== Matrix protein 1 (M), Influenza A virus ==

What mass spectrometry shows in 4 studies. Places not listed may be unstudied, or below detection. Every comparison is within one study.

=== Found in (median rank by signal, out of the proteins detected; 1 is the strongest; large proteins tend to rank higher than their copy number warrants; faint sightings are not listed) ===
- A549 cells (Homo sapiens with Influenza A virus): rank 22 of 5600 (3 studies, 10 to 1100)
- iPSC-derived neurons (Homo sapiens with Influenza A virus): rank 450 of 8200 (1 study)
- iPSC-derived neurons (Homo sapiens with Human alphaherpesvirus 3): rank 990 of 8200 (1 study)
- iPSC-derived neurons (Homo sapiens with Human gammaherpesvirus 4): rank 1500 of 8400 (1 study)
- iPSC-derived neurons (Homo sapiens with Human coronavirus 229E): rank 1600 of 8200 (1 study)
- iPSC-derived neurons (Homo sapiens with Human alphaherpesvirus 1): rank 2200 of 8400 (1 study)

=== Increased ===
- PR8 wild-type influenza A virus infection vs mock — human A549 cells — 440× (n=6)
- PR8 virus with NS1 F103/M106 infection vs mock — human A549 cells — 560× (n=6)
- influenza A virus infection (18 h) vs mock — human A549 cells — 41× (n=3)
- H1N1 (MOI 0.1, 48 h) vs mock infection — human iPSC-derived (KOLF2.1J) neurons differentiated for 21 days — 5× (n=3)
- H1N1 (MOI 5, 48 h) vs mock infection — human iPSC-derived (KOLF2.1J) neurons differentiated for 21 days — 24× (n=3)
- H1N1 (MOI 0.1, 5 days) vs mock infection — human iPSC-derived (KOLF2.1J) neurons differentiated for 21 days — 6.6× (n=3)
- H1N1 (MOI 5, 5 days) vs mock infection — human iPSC-derived (KOLF2.1J) neurons differentiated for 21 days — 32× (n=3)

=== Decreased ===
- NS1 G184R vs NS1 G184 virus (dsRNA-binding mutant, F103/M106 background) — human A549 cells — 1.7× (n=6)